Canis lupus RAB8A – Ras-related protein Rab-8A [P61007]

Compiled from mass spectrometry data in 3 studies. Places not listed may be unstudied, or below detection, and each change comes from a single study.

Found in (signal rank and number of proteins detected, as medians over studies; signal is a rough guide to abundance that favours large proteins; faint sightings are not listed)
- endothelial colony-forming cells | #1100 of 7200 (1 study)

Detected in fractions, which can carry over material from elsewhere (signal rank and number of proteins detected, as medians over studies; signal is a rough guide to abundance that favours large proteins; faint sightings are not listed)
- dog uterine stromal cells, extracellular vesicles | #160 of 2200 (1 study)

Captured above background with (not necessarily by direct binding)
- Pals1-APEX2-EGFP with H2O2 (0 min) vs no-peroxide control — streptavidin pull-downs of APEX2 proximity-labelled proteins from MDCK-II cells — quantified only in Pals1 0 min (n=3)
- Pals1-APEX2-EGFP (0 min) vs NES-APEX2 control — streptavidin pull-downs of APEX2 proximity-labelled proteins from MDCK-II cells — 4.7-fold (n=4)